== Ribosomal protein L37 (A0A0D9S9G7), Chlorocebus sabaeus ==

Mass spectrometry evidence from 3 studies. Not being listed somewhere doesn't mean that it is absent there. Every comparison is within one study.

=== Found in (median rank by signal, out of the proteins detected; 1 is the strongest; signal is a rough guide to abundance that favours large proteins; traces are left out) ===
- COS-7 cells  rank 480 of 7900 (1 study)
- Vero E6 cells (Chlorocebus sabaeus with Severe acute respiratory syndrome coronavirus 2)  rank 1100 of 5200 (2 studies, 130 to 2200)
- Vero E6 cells  rank 1200 of 5100 (2 studies, 150 to 2200)